# maeB2 – malate dehydrogenase (oxaloacetate-decarboxylating, Haloferax volcanii

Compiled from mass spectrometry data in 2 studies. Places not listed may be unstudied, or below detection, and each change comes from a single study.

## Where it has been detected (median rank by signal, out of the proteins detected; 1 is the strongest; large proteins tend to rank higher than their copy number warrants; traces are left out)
* cultured cells: rank 220 of 2200 (1 study)

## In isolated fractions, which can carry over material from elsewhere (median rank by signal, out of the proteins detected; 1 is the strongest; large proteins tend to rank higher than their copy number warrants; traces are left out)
* cultured cells, soluble fraction: rank 500 of 2200 (1 study)
* cultured cells, membranes: rank 660 of 2200 (1 study)